**Mus musculus Nlrp9c NACHT, LRR and PYD domains-containing protein 9C**

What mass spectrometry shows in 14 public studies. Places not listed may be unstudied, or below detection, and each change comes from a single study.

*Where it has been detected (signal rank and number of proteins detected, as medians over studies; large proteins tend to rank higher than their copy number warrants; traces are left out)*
- germinal vesicle oocytes — rank 1300 of 3800 (2 studies, 970 to 1600)
- metaphase II oocytes — rank 880 of 1600 (1 study)
- 2-cell embryo — rank 830 of 1500 (1 study)
- 1-cell embryo — rank 920 of 1500 (1 study)
- morula — rank 1600 of 3500 (2 studies, 1000 to 2100)
- oocytes — rank 1600 of 3600 (3 studies, 280 to 2000)
- MII oocytes — rank 2300 of 5200 (2 studies, 1900 to 2700)
- full-grown oocytes — rank 2000 of 3800 (2 studies, 1500 to 2500)
- late 1-cell embryo — rank 2400 of 5200 (2 studies, 2100 to 2800)
- late 2-cell embryo — rank 2500 of 5200 (2 studies, 2100 to 2800)
- hippocampal neurons — rank 4800 of 8000 (1 study)
- testis — rank 5600 of 8400 (1 study)

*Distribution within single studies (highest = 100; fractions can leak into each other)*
- 4-cell embryo 100, MII oocytes 97, morula 89, late 2-cell embryo 86, down to blastocyst 37

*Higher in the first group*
- Compound 27 Elovl1 inhibitor (5 days) vs vehicle — cytoplasmic fraction of bone marrow cells from INR leukemic mice co-cultured with bone marrow endothelial cells — 1.8x (n=3)
- postnatal day 15 vs day 10 — oocytes isolated from mouse ovaries — 5.7x (n=6)
- early diplotene vs late pachytene spermatocytes — sorted male germ cells from mouse testis — 2.1x (n=3)

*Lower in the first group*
- blastocyst vs full-grown oocyte — blastocysts from C57BL/6J female x PWK/PhJ male mice, cultured in vitro from 8-cell embryos vs full-grown oocytes of C57BL/6J female mice — quantified only in Full-grown oocyte (n=2)
- 4F mini-oocytes (day 21) vs in vivo fully grown oocytes — oocyte-like cells (mini-oocytes) induced in culture from mouse embryonic stem cells vs fully grown oocytes collected from ovaries of mice — quantified only in In vivo oocytes (n=3)
- 8F mini-oocytes (day 21) vs in vivo fully grown oocytes — oocyte-like cells (mini-oocytes) induced in culture from mouse embryonic stem cells vs fully grown oocytes collected from ovaries of mice — quantified only in In vivo oocytes (n=3)